## Serum small molecules in diabetic versus healthy pet dogs, positive-mode LC-MS

Serum from pet dogs with diabetes mellitus was compared with serum from healthy dogs, which were matched by breed where possible. Canine diabetes usually involves loss of insulin-producing beta cells, which makes it a possible natural model of human type 1 diabetes. Affected dogs are typically treated with insulin. Time of collection after a meal was matched between groups as far as possible.

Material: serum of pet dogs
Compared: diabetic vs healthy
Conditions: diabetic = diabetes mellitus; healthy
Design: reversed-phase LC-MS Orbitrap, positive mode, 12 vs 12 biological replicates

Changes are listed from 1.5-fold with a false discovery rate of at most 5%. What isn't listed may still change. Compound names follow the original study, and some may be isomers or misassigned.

Of 102 compounds tested, 3 were higher and 5 lower in “diabetic” than in “healthy”.

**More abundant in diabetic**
Uridine: 4.7×, 12/12 agree; Hexose: 2.3×, 11/12 agree; Valine or 5-Aminopentanoic acid or Norvaline: 1.6×, 12/12 agree.

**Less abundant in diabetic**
6-Deoxyhexose: 5.4×, 12/12 agree; Anthranilic acid: 2.6×, 12/12 agree; Kynurenine: 1.8×, 11/12 agree; Pyridoxal: 1.8×, 11/12 agree; N-Acetylaspartic acid: 1.6×, 12/12 agree.

Hexose and 5-hydroxymethylfurfural, a sugar-degradation product, are higher in diabetic dogs, in line with hyperglycaemia. A deoxyhexose is strongly lower, which fits the drop in 1,5-anhydroglucitol that occurs when glucose spills into urine, although the exact isomer is not resolved. Uridine and valine are raised, while kynurenine and anthranilic acid of the tryptophan pathway are lower.